PA1939, Uncharacterized protein, Pseudomonas aeruginosa

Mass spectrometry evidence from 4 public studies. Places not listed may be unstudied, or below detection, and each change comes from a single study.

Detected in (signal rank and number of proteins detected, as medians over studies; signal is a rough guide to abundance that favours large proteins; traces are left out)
  cultured cells; no. 1700 of 3300 (3 studies, 920 to 2100)
  cultured cells (Pseudomonas aeruginosa with Pseudomonas phage phiKZ); no. 2300 of 3300 (1 study)

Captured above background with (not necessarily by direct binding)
  100 µM D3 probe enrichment vs DMSO, in streptavidin enrichments of D3 probe-labelled proteins from Pseudomonas aeruginosa PAO1 cells: 2.3x (n=4)